Title: Faap24 – Fanconi anemia core complex-associated protein 24, Mus musculus [Q8BHL6]

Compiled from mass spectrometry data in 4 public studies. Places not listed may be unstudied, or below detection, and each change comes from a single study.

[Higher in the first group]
* cytoplasmic fraction of bone marrow cells from INR leukemic mice co-cultured with bone marrow endothelial cells; Compound 27 Elovl1 inhibitor (5 days) vs vehicle: 1.6-fold (n=3)
* CD8+ T cells from wild-type mice; CD3/CD28 stimulation for 48 h vs not stimulated, Foxk1 knockout: quantified only in KO 48 h (n=4)

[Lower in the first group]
* splenic B cells from Cd23-cre mice activated for 24 h on CD40L-expressing feeder cells with IL-4; Eif4a1 knockout vs wild type: quantified only in Control (n=3)
* primary B cells from mouse lymph nodes, activated in culture; rapamycin vs no rapamycin, both with anti-IgM + anti-CD40 + IL-4: quantified only in IgM+CD40+IL-4 (n=3)